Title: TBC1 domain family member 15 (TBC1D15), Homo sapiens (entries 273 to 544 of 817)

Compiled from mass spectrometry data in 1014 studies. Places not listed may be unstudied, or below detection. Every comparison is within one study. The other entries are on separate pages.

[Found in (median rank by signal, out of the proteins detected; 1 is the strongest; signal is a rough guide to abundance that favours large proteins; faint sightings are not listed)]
• exocrine pancreas parenchyma  rank 2100 of 5900 (1 study)
• Calu-3 cells  rank 2300 of 7400 (2 studies, 1900 to 2800)
• HMC3 cells  rank 2400 of 8100 (2 studies, 1300 to 3500)
• A549 cells  rank 2200 of 6500 (23 studies, middle half 1600 to 2500)
• myotubes  rank 1900 of 4800 (1 study)
• differentiated neurons  rank 1500 of 3200 (1 study)
• NCI-H1650 cells  rank 1600 of 3300 (1 study)
• DLD-1 cells  rank 2000 of 5600 (6 studies, 1600 to 2500)
• mobilized peripheral blood CD34+ cells  rank 2500 of 8300 (1 study)
• peripheral blood leukocytes  rank 1700 of 4100 (1 study)
• monocyte-derived macrophages  rank 2100 of 5700 (7 studies, 1400 to 2800)
• HEK293T cells  rank 2000 of 5500 (41 studies, middle half 1600 to 2500)
• skin-derived mast cells  rank 1700 of 4100 (1 study)
• U2OS cells  rank 2200 of 6500 (14 studies, middle half 2100 to 2500)
• ovarian clear cell carcinoma cells  rank 2100 of 6100 (1 study)
• vertebra bone marrow  rank 2000 of 5400 (1 study)
• SK-N-BE(2) cells  rank 2200 of 6600 (2 studies, 1800 to 2600)
• JHOC-5 cells  rank 2300 of 6900 (2 studies, 1800 to 2800)
• MEG-01 cells  rank 2300 of 7300 (2 studies, 2100 to 2600)
• RPE1 cells  rank 1900 of 4600 (3 studies, 1300 to 2700)
• neural progenitor cells  rank 2400 of 7300 (3 studies, 2100 to 3400)
• PC-3 cells  rank 2200 of 6600 (8 studies, middle half 2100 to 2400)
• sputum  rank 1400 of 2600 (1 study)
• BE(2)-C cells  rank 2000 of 5400 (2 studies, 1400 to 2700)
• activated CD4+ T cells  rank 1600 of 3400 (1 study)
• A549-ACE2 cells  rank 2100 of 5700 (3 studies, 1700 to 2500)
• pancreatic stellate cells  rank 1800 of 4200 (1 study)
• AML cells  rank 2100 of 5800 (4 studies, 1100 to 2600)
• LPS141 cells  rank 2300 of 6600 (1 study)
• IGROV1 cells  rank 2000 of 5200 (1 study)
• dental pulp stem cells  rank 1800 of 4400 (1 study)
• HL-60 cells  rank 1900 of 4800 (4 studies, 1100 to 2400)
• DKFZ-BT66 cells  rank 2100 of 5700 (1 study)
• ECRF24 cells  rank 1600 of 3300 (1 study)
• HPAF-II cells  rank 2000 of 4900 (1 study)
• HMy2.C1R cells  rank 2500 of 7700 (1 study)
• UMRC-2 cells  rank 1400 of 2400 (1 study)
• HAP1 cells  rank 2400 of 7100 (11 studies, middle half 1800 to 2400)
• medulloblastoma  rank 2500 of 7700 (2 studies, 1800 to 3200)
• Ramos cells  rank 2300 of 6700 (2 studies, 2200 to 2400)
• SW1990 cells  rank 2400 of 7000 (1 study)
• hematopoietic stem cells  rank 1700 of 3500 (1 study)
• imBMEP-A cells  rank 1700 of 3500 (1 study)
• HPNE cells  rank 2000 of 4900 (1 study)
• MIA PaCa-2 cells  rank 2200 of 6100 (8 studies, middle half 2000 to 2400)
• LOUCY cells  rank 1700 of 3600 (1 study)
• pelvis  rank 2100 of 5400 (1 study)
• acute myeloid leukemia cells  rank 1900 of 4300 (1 study)
• AMO-1 cells  rank 1800 of 3900 (2 studies)
• SK-HEP-1 cells  rank 1700 of 3600 (1 study)
• pericytes  rank 2300 of 6500 (1 study)
• ME-1 cells  rank 2200 of 5800 (1 study)
• mesenchymal stem cells  rank 2300 of 6300 (3 studies, 1900 to 2600)
• A549 cells (Homo sapiens with Influenza A virus)  rank 2400 of 7100 (4 studies, 2200 to 3700)
• ovarian tumor  rank 2500 of 7300 (3 studies, 2200 to 2700)
• dermal microvascular endothelial cells  rank 2400 of 6700 (2 studies, 1600 to 3100)
• pancreatic tumor  rank 2600 of 8200 (2 studies, 2400 to 2900)
• MDA-MB-231 cells  rank 2200 of 5700 (22 studies, middle half 1700 to 2400)
• RS4;11 cells  rank 2200 of 5800 (1 study)
• U251 cells  rank 2100 of 5400 (3 studies, 2100 to 2800)
• brain organoids (Homo sapiens with Oropouche virus)  rank 2100 of 5200 (1 study)
• retinal pigment epithelium  rank 2400 of 7100 (1 study)
• lung  rank 2200 of 5800 (5 studies, 1800 to 2900)
• synovial fibroblasts  rank 2200 of 6000 (1 study)
• liver sinusoidal endothelial cells  rank 2400 of 6800 (1 study)
• cultured adipocytes  rank 2300 of 6000 (1 study)
• endothelial colony forming cells  rank 2700 of 8300 (1 study)
• HaCaT cells  rank 2700 of 8400 (3 studies, 2700 to 3800)
• pheochromocytoma cells  rank 1800 of 3600 (1 study)
• THP-1 cells  rank 2000 of 4800 (17 studies, middle half 1500 to 2300)
• A549-ACE2 cells (Homo sapiens with Severe acute respiratory syndrome coronavirus 2)  rank 2200 of 5700 (3 studies, 1600 to 2500)
• DU145 cells  rank 2300 of 6200 (2 studies, 2000 to 2700)
• Ishikawa cells  rank 2200 of 5400 (2 studies, 1700 to 2600)
• iPSC-derived neurons  rank 2500 of 6900 (5 studies, 1200 to 4000)
• coronary artery endothelial cells  rank 2000 of 4800 (2 studies, 1400 to 2700)
• WaGa cells (Homo sapiens with Merkel cell polyomavirus)  rank 1900 of 4200 (1 study)
• blood neutrophils  rank 2000 of 4200 (4 studies, 1700 to 2200)
• microglia  rank 2600 of 7200 (1 study)
• adipose tissue mast cells  rank 1600 of 3000 (1 study)
• OECM-1 cells  rank 2500 of 6700 (1 study)
• MCF7-TR cells  rank 1700 of 3100 (1 study)
• MCF-7 cells  rank 2300 of 5600 (24 studies, middle half 1300 to 2700)
• HCT116 cells  rank 2300 of 5700 (28 studies, middle half 2000 to 2700)
• bone marrow stromal stem cells  rank 1800 of 3700 (1 study)
• HCC1937 cells  rank 1900 of 4100 (1 study)
• RCC4 cells  rank 2400 of 6300 (1 study)
• MRC-5 cells  rank 2100 of 4700 (2 studies, 1800 to 2300)
• MelJuSo cells  rank 2200 of 5000 (2 studies, 1900 to 2400)
• HUVEC-CS cells  rank 2300 of 5900 (1 study)
• HLE-B3 cells  rank 2100 of 4600 (1 study)
• breast  rank 2500 of 6600 (2 studies, 1900 to 3000)
• lung tumor  rank 2500 of 6600 (3 studies, 2200 to 3900)
• U-87 MG cells  rank 2200 of 5200 (4 studies, 1700 to 3300)
• T24 cells  rank 2700 of 7700 (2 studies, 2000 to 3300)
• craniopharyngioma  rank 2200 of 5300 (1 study)
• podocytes  rank 1600 of 2900 (1 study)
• NCI-H292 cells  rank 2400 of 6000 (1 study)
• LN-229 cells  rank 1600 of 2900 (1 study)
• MM.1S cells  rank 2400 of 5900 (7 studies, 1600 to 2900)
• Caki-1 cells  rank 1800 of 3400 (1 study)
• MCF10A cells  rank 2600 of 7200 (5 studies, 1100 to 4100)
• skin mast cells  rank 1700 of 2900 (1 study)
• cultured breast cell line  rank 2600 of 6900 (1 study)
• A431 cells  rank 2800 of 8000 (2 studies, 1800 to 3700)
• patient-derived tumoroids  rank 2500 of 6600 (1 study)
• pancreatic islets  rank 2400 of 5800 (2 studies, 2300 to 2400)
• liver spheroids  rank 2400 of 5900 (1 study)
• MEL202 R625G-DEG cells  rank 2700 of 7900 (1 study)
• skull  rank 2000 of 4200 (2 studies, 1600 to 2400)
• A549 cells (Homo sapiens with Human adenovirus C serotype 5)  rank 2300 of 5600 (1 study)
• NIH:OVCAR-3 cells  rank 2200 of 4900 (1 study)
• hESC-derived organoids  rank 2600 of 7200 (1 study)
• NB1 cells  rank 2900 of 8300 (2 studies, 2300 to 3400)
• ileum  rank 1900 of 3500 (1 study)
• AC16 cells  rank 2500 of 6500 (2 studies, 2500 to 2600)
• LS174T cells  rank 2200 of 4700 (2 studies, 2000 to 2300)
• iPSC-derived macrophages  rank 2300 of 5300 (3 studies, 2200 to 3600)
• kidney cortex  rank 2500 of 6200 (1 study)
• SUP-T1 cells  rank 1800 of 3100 (1 study)
• CHME3 cells  rank 1900 of 3800 (1 study)
• SCC61 cells  rank 1800 of 3300 (1 study)
• low-density neutrophils  rank 1800 of 3200 (1 study)
• UPMD2 cells  rank 1800 of 3200 (1 study)
• 2102Ep cells  rank 1800 of 3200 (1 study)
• EGI-1 cells  rank 2400 of 5800 (1 study)
• epidermis  rank 1600 of 2600 (1 study)
• KARPAS-45 cells  rank 1800 of 3400 (1 study)
• LM3 cells  rank 2300 of 5300 (1 study)
• SW48 cells  rank 1900 of 3400 (1 study)
• skin fibroblasts  rank 2100 of 4300 (8 studies, middle half 1600 to 2500)
• OPM-2 cells  rank 2900 of 8100 (1 study)
• heart left ventricle  rank 2600 of 6800 (2 studies, 2400 to 2800)
• OV81.2 cells  rank 2700 of 7200 (1 study)
• BT40 cells  rank 2200 of 4600 (1 study)
• MDA-MB-415 cells  rank 2000 of 4000 (1 study)
• iPSC-derived astrocytes  rank 2700 of 6800 (4 studies, 990 to 3000)
• tumor pericytes  rank 2400 of 5600 (1 study)
• TT cells  rank 2900 of 8100 (1 study)
• A1847 cells  rank 2100 of 4400 (1 study)
• pelvis bone marrow  rank 2400 of 5500 (1 study)
• substantia nigra  rank 2300 of 5000 (2 studies, 2100 to 2500)
• coronary artery smooth muscle cells  rank 1900 of 3600 (2 studies, 1600 to 2300)
• SD-1 cells  rank 2500 of 5700 (1 study)
• HD-MB03 cells  rank 2100 of 4300 (2 studies, 2000 to 2300)
• BT-20 cells  rank 2500 of 6000 (2 studies, 2100 to 2900)
• colon cancer cells  rank 2600 of 6100 (1 study)
• THP-1 macrophages  rank 2400 of 5200 (6 studies, 980 to 3400)
• SW620 cells  rank 2700 of 6800 (3 studies, 1400 to 3200)
• HUVEC  rank 2700 of 6500 (5 studies, 1600 to 3200)
• endometrium  rank 2100 of 4000 (1 study)
• HEK293T cells (Homo sapiens with Severe acute respiratory syndrome coronavirus 2)  rank 2400 of 5200 (1 study)
• liver  rank 2300 of 4800 (16 studies, middle half 2000 to 2500)
• NUGC-4 cells  rank 1600 of 2300 (1 study)
• temporal cortex  rank 2300 of 4800 (2 studies, 2000 to 2600)
• mature monocyte-derived dendritic cells  rank 2000 of 3800 (1 study)
• vertebra  rank 2500 of 5700 (1 study)
• Tig120 fibroblasts  rank 1900 of 3500 (1 study)
• astrocytes  rank 1900 of 3200 (2 studies, 1200 to 2500)
• SW480 cells  rank 2800 of 6900 (7 studies, 950 to 3800)
• white matter  rank 1800 of 3100 (4 studies, 650 to 2700)
• monocytes  rank 1900 of 3400 (2 studies, 1800 to 2100)
• chronic lymphocytic leukemia cells  rank 2000 of 3600 (2 studies, 1900 to 2100)
• T cells  rank 2100 of 4000 (5 studies, 1500 to 2500)
• SEM cells  rank 3000 of 8100 (1 study)
• KM12L4a cells  rank 2500 of 5600 (1 study)
• valve interstitial cells  rank 2900 of 7600 (1 study)
• LP-1 cells  rank 3000 of 8100 (1 study)
• PC-3 and PC-3M cells  rank 1700 of 2600 (1 study)
• NCH82 cells  rank 1700 of 2600 (1 study)
• pericytes (Homo sapiens with Human immunodeficiency virus 1 with Severe acute respiratory syndrome coronavirus 2)  rank 2700 of 6500 (1 study)
• SH-SY5Y cells  rank 2900 of 7500 (11 studies, middle half 2100 to 3500)
• tumor  rank 2700 of 6200 (1 study)
• SU-DIPGXIII cells  rank 1700 of 2600 (1 study)
• HPB-ALL cells  rank 1900 of 3200 (1 study)
• OVCAR-3 cells  rank 3200 of 8700 (2 studies, 2200 to 4100)
• breast tumor  rank 2200 of 4100 (5 studies, 1800 to 2600)
• 92-1 cells  rank 1800 of 2900 (1 study)
• pancreatic stroma  rank 2500 of 5300 (1 study)
• Caco-2 cells (Homo sapiens with Severe acute respiratory syndrome coronavirus 2)  rank 2700 of 6300 (2 studies)
• JeKo-1 cells  rank 2500 of 5500 (1 study)
• Mono-Mac-6 cells  rank 2600 of 6000 (1 study)
• RT-112 cells  rank 1700 of 2600 (1 study)
• CHLA-266 cells  rank 1800 of 2700 (1 study)
• HepG2 cells  rank 3000 of 7400 (14 studies, middle half 2200 to 3200)
• iPSC-derived myoblasts  rank 2600 of 5700 (1 study)
• A549 cells (Homo sapiens with Severe acute respiratory syndrome coronavirus 2)  rank 2700 of 6000 (2 studies, 2500 to 2900)
• granulosa cells  rank 2500 of 5200 (2 studies, 2100 to 2900)
• glioblastoma stem cells  rank 2000 of 3400 (1 study)
• umbilical vein endothelial cells  rank 2600 of 5600 (4 studies, 1400 to 3000)
• pericytes (Homo sapiens with Severe acute respiratory syndrome coronavirus 2)  rank 2800 of 6500 (1 study)
• OMM2.5 cells  rank 2000 of 3400 (1 study)
• pancreatic duct-like organoids  rank 2500 of 5200 (2 studies, 2300 to 2700)
• Caco-2 cells  rank 2500 of 5200 (5 studies, 800 to 3000)
• melanoma  rank 3000 of 7300 (3 studies, 940 to 3200)
• bone marrow mesenchymal stromal cells  rank 2400 of 4800 (2 studies, 2300 to 2600)
• colorectal tumor  rank 2700 of 6100 (3 studies, 1400 to 2800)
• WPMY-1 cells  rank 1900 of 3100 (1 study)
• AC16 cells (Homo sapiens with Severe acute respiratory syndrome coronavirus 2)  rank 2300 of 4400 (1 study)
• H4 cells  rank 2500 of 5100 (1 study)
• CD3+ T cells  rank 2000 of 3100 (1 study)
• liver metastasis  rank 2900 of 7000 (1 study)
• colon  rank 2700 of 5800 (2 studies, 2600 to 2800)
• A549 cells (Homo sapiens with Influenza B virus)  rank 2600 of 5300 (1 study)
• left ventricle  rank 2800 of 6200 (3 studies, 1200 to 2900)
• trophectoderm-like cells  rank 3300 of 8600 (1 study)
• SK-MEL-239 cells  rank 2400 of 4700 (1 study)
• hepatocytes  rank 2400 of 4500 (5 studies, 2300 to 3400)
• HFF-1 cells  rank 2400 of 4700 (4 studies, 1500 to 2800)
• medulloblastoma tumor  rank 3200 of 8300 (1 study)
• cardiac organoids  rank 2900 of 6600 (1 study)
• regulatory T cells  rank 2000 of 3100 (1 study)
• bone marrow mesenchymal progenitor cells  rank 2100 of 3500 (1 study)
• LNCaP AI cells  rank 2900 of 6700 (1 study)
• monocytes (Homo sapiens with Zika virus)  rank 1900 of 2800 (1 study)
• ERα-CALUX cells  rank 2500 of 4700 (1 study)
• diffuse intrinsic pontine glioma cells  rank 2100 of 3300 (1 study)
• jejunal enterocytes  rank 2800 of 6200 (1 study)
• RPTEC/TERT1 cells  rank 1900 of 2700 (1 study)
• neutrophils  rank 2100 of 3200 (3 studies, 1900 to 2100)
• 451Lu cells  rank 2300 of 4000 (1 study)
• JSQ-3 cells  rank 2100 of 3300 (1 study)
• skin tumor  rank 2900 of 6500 (1 study)
• iPSC-derived midbrain progenitor cells  rank 3000 of 6700 (1 study)
• SKM-1 cells  rank 2800 of 6000 (1 study)
• THP-1 cells (Homo sapiens with Semliki Forest virus)  rank 2600 of 4900 (1 study)
• SK-N-BE(2) cells (Homo sapiens with Human alphaherpesvirus 3)  rank 2700 of 5600 (1 study)
• iPSC-derived cardiac cells  rank 3000 of 6800 (1 study)
• DKFZ-BT40 cells  rank 2800 of 5600 (1 study)
• RERF-LC-KJ cells  rank 2100 of 3300 (1 study)
• neuroepithelial stem cells  rank 2100 of 3200 (1 study)
• PEER cells  rank 2100 of 3400 (1 study)
• MM6 cells  rank 2800 of 5900 (1 study)
• low-grade serous ovarian cancer cells  rank 2200 of 3400 (1 study)
• MOLT-16 cells  rank 2100 of 3400 (1 study)
• NCI-H838 cells  rank 2100 of 3100 (1 study)
• iPSC-derived cortical neurons  rank 2700 of 5500 (2 studies, 2700 to 2800)
• induced neurons  rank 3200 of 7600 (3 studies, 2200 to 3600)
• dentate gyrus  rank 2600 of 4900 (1 study)
• HMEC-1 cells  rank 2200 of 3300 (1 study)
• Caki-2 cells  rank 2100 of 3300 (1 study)
• kidney  rank 2500 of 4500 (3 studies, 2200 to 2600)
• H226 cells  rank 2100 of 3100 (1 study)
• iPSC-derived endothelial cells  rank 3100 of 6700 (1 study)
• KURAMOCHI cells  rank 2700 of 5100 (1 study)
• iPSC-derived midbrain dopaminergic neurons  rank 3100 of 6800 (2 studies, 3000 to 3200)
• thymus  rank 2100 of 3100 (1 study)
• DAOY cells  rank 2900 of 5900 (2 studies, 2800 to 3000)
• skin  rank 2700 of 5000 (4 studies, 1800 to 2800)
• meibomian gland carcinoma cells  rank 2300 of 3800 (1 study)
• ChiPS4 cells  rank 2300 of 3900 (1 study)
• lymphoblastoid cells  rank 2300 of 3600 (2 studies, 1800 to 2700)
• pancreatic neuroendocrine neoplasm  rank 3200 of 7000 (1 study)
• Huh7 xenograft tumor (Homo sapiens with Mus musculus)  rank 2500 of 4400 (1 study)
• conventional CD4+ T cells  rank 2100 of 3000 (1 study)
• ovary  rank 2300 of 3600 (2 studies, 1600 to 3000)
• neuroblastoma cells  rank 2400 of 3800 (1 study)
• NBL-S cells  rank 2400 of 3900 (1 study)
• LGG275 astrocytoma cells  rank 2800 of 5300 (1 study)
• double-positive cells  rank 2900 of 5800 (1 study)
• SK-N-BE(2)-C cells  rank 2700 of 4700 (1 study)
• thyroid gland  rank 2500 of 4100 (2 studies)
• BxPC-3 cells  rank 2300 of 3400 (2 studies, 2200 to 2300)
• lung adenocarcinoma cells  rank 3300 of 7100 (2 studies, 2800 to 3800)
• intestinal organoid monolayers (Homo sapiens with microbial community)  rank 3100 of 6300 (1 study)
• iPSC-derived cardiomyocytes  rank 3200 of 6500 (3 studies, 1400 to 3800)
• Purkinje cells  rank 2300 of 3400 (1 study)
• perirhinal cortex  rank 2700 of 4900 (1 study)
• brainstem  rank 2500 of 4000 (1 study)
• ALL-SIL cells  rank 2300 of 3300 (1 study)
• oral squamous cell carcinoma  rank 2700 of 4600 (1 study)
• right atrium  rank 2800 of 5200 (2 studies, 2600 to 3100)
• epidermis of skin equivalent  rank 2400 of 3700 (1 study)